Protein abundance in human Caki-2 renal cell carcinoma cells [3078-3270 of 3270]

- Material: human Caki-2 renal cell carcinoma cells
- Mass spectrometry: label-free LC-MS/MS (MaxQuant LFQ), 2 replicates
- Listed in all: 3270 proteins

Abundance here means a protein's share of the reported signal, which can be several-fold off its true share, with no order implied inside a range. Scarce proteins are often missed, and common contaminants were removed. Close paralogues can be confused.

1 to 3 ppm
AATF; ABCD1; AIDA; ALKBH5; ANAPC5; ANKRD2; ARHGAP12; ARHGAP18; ARMC8.
ATG7; ATP9A/ATP9B; AURKA; B3GALT5; BCKDHB; BCL2L12; BOD1L1/BOD1; BRD4; C17orf75.
CAMSAP2; CCDC59; CCNH; CDC16; CDC23; CDC26; CDS2; CENPV; CHAMP1.
CHMP7; CHST14; CLCC1; CMYA5; COQ8B; CWC22; DCTN6; DHRS1; DHRS4/DHRS4L1.
DHRS7B; DHX29; DIAPH2; DIPK2A; DLG3; DNMT3B; DNTTIP1; EARS2; ECT2.
EED; EHMT1; EP300; ERBIN; ESS2; EXOC8; FAM98C; FOXC2/FOXS1/FOXC1; GABPB1.
GALNT14/GALNT16; GCC2; GPHN; GPR107; HDAC6; HMMR; HOOK1; HTRA1; IRF5.
ITPRID2; JAG1/JAG2; KHDRBS3; KIAA1671; KIAA2013; KIF1B/KIF1C/KIF1A; KNOP1; LAMC2; LCLAT1.
LDAH; LENG8; LRWD1; MALSU1; MAP3K7; MASTL; MED29; MRPS10; MTA3.
MTCL2; MTHFS; MTMR10; MVB12A; NAB1/NAB2; NBN; NDUFAF7; NDUFB7; NEMF.
NFKBIB; NMRAL1; NTAN1; NUDT16; OTUD4; OTULIN; PANK2; PARVB; PDCD4.
PHC3; PHYH; PI4KA; PIGU; PIK3CA; PIP4P1; PLEKHG3; PLGRKT; POLR1H.
PPP6R2; PREPL; PREX1; PTPN9; PTPRK; PYROXD1; RAB5B; RABL2B/RABL2A; RBM19.
RBM45; REPIN1; RNASEH2C; RNGTT; RTN4IP1; SARG; SCAF1; SCAF8; SDC2.
SEC14L2; SHTN1; SIN3A; SLC12A2; SLC12A7; SMARCAD1; SMCHD1; SNTB1; SP3.
STARD13; TBC1D10A; TBC1D10B; TBC1D5; TCF20; TGS1; TM7SF3; TMEM70; TMT1B.
TMX4; TOR1AIP2; TRIM24; TRIM26; TRIM32; UBAC2; UBL7; UPF2; USP19.
VAV2; VIRMA; VPS18; VPS33B; VPS37A; VPS37B; WDR44; WDR70; ZNF787.

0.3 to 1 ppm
ARHGEF5; ARID2; BCR; C1orf198; CDC45; CDKN1A; CHID1; COPRS; CPM; CYP20A1; DDR1; FBXO9; PIK3CB; RGS20; RIN2; RPS6KA5; SIRT6; SLC27A3; SLU7; SYNE2; TBC1D17; THADA.
THNSL1; TSPAN3; TTC28; UBE2J1; WDFY3; ZNF217/ZNF516/ZNF536; ZNF579; ZNF609.

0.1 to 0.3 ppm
KANSL2.